Title: Saccharomyces cerevisiae Tyrosine-protein phosphatase 2 (PTP2)

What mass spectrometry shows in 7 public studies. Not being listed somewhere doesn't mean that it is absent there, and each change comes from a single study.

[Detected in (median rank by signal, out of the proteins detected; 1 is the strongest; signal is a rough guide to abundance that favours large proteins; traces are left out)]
• cultured cells [#2200 of 3900 (3 studies, 930 to 2500)]

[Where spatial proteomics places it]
• nucleus [yeast cells]

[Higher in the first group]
• Hsf1 depletion with Msn2/Msn4 deletion vs control strain, at 42 °C for 30 min — Saccharomyces cerevisiae anchor-away strain cells — 11× (n=3)
• 2 ug/ml tunicamycin (3 h) vs untreated — whole-cell homogenate of Saccharomyces cerevisiae (strain SSY122) cells grown in SCD medium — quantified only in tunicamycin (n=3)

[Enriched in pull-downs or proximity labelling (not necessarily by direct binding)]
• HA-PUB1 WT pull-down vs background control pull-down — anti-HA pull-downs from Saccharomyces cerevisiae cell lysates — 4.4× (n=5)

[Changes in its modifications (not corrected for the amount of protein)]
• S430 phosphorylation (P29461): 8 days of starvation vs exponential growth, both untreated — Saccharomyces cerevisiae cells grown in SD medium — quantified only in day 8 untreated (n=3)